NUFIP2 Nuclear FMR1 interacting protein 2, Bos taurus

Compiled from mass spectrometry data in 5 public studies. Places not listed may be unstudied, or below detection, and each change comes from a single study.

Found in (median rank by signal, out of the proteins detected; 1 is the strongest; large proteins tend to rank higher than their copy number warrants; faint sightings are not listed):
  4-6 cell embryo; #460 of 1600 (1 study)
  MDBK cells; #1100 of 3100 (1 study)
  MDBK cells (Bos taurus with Caprine alphaherpesvirus 1); #1100 of 3100 (1 study)
  myoblasts; #1800 of 4800 (1 study)
  testis; #1800 of 4400 (1 study)
  8-12 cell embryo; #1100 of 1600 (1 study)
  granulosa cells; #1800 of 4100 (1 study)

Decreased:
  conventional differentiation medium vs undifferentiated myoblasts in myoblast medium [primary bovine myoblast lines derived from skeletal muscle and expanded in culture]: 1.9× (n=2)